Chlamydomonas reinhardtii COA1 Pantothenate kinase___(1 of 1) 2.7.1.33 - Pantothenate kinase / Pantothenic acid kinase

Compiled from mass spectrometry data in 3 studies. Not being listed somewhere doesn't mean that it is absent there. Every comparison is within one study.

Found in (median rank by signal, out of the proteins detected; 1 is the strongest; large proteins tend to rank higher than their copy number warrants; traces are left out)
cultured cells; #1300 of 2800 (3 studies, 820 to 1300)

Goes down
high light for 24 h vs normal light [Chlamydomonas reinhardtii cells grown photoautotrophically in TP medium (strains CC-124, CC-125 and CC-4375 IFT46::YFP)]: 4.6× (n=12)

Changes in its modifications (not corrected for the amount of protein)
S577 phosphorylation (CHLRE_13g591400v5): high light for 24 h vs normal light [Chlamydomonas reinhardtii cells grown photoautotrophically in TP medium (strains CC-124, CC-125 and CC-4375 IFT46::YFP)]: 2.7× higher (n=12)